**Tb927.11.14880 (Paraflagellar Rod Proteome Component 9, putative), Trypanosoma brucei [Tb927.11.14880:mRNA-p1]**

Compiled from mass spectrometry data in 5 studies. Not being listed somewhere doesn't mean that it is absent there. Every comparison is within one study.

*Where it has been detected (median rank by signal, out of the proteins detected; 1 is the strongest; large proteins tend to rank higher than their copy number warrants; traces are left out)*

• bloodstream form — no. 460 of 3900 (1 study)
• cultured cells — no. 560 of 3700 (4 studies, 400 to 700)

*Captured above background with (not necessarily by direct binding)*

• CARP3-BirA* proximity labelling vs control, in streptavidin pull-downs from Trypanosoma brucei bloodstream forms: quantified only in CARP3-BirA* (n=3)